Title: Uncharacterized protein (CNAG_05309) in Cryptococcus neoformans

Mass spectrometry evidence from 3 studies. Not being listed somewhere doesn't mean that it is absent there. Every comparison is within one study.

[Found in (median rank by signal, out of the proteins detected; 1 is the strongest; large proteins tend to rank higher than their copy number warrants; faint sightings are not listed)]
* cultured cells — no. 940 of 3400 (2 studies, 780 to 1100)

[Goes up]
* DMEM at 37°C and 5% CO2 vs YPD at 30°C, wild type [Cryptococcus neoformans KN99 cells]: 2× (n=4)
* hypervirulent isolate UgCl422 vs reference strain KN99α [Cryptococcus neoformans serotype A strains cultured in YPD broth]: 1.7× (n=4)